# I79_010784 – Mitochondrial import inner membrane translocase subunit TIM50, Cricetulus griseus

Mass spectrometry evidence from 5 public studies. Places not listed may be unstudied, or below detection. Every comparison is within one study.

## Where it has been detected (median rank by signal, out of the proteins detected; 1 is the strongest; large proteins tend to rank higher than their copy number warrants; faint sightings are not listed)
CHO-K1GS cells: no. 450 of 4700 (1 study)
CHO-K1 cells: no. 940 of 4400 (3 studies, 860 to 1200)
V79 cells: no. 1100 of 2200 (1 study)

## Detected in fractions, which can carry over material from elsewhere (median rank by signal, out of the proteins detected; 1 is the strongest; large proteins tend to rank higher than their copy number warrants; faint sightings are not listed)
CHO cells, subcellular fractions pooled: no. 1300 of 4600 (1 study)

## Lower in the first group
stationary phase (168 h) vs exponential growth phase (96 h) [non-antibody-producing CHO-K1GS cells grown in shake-flask culture]: 1.7x (n=4)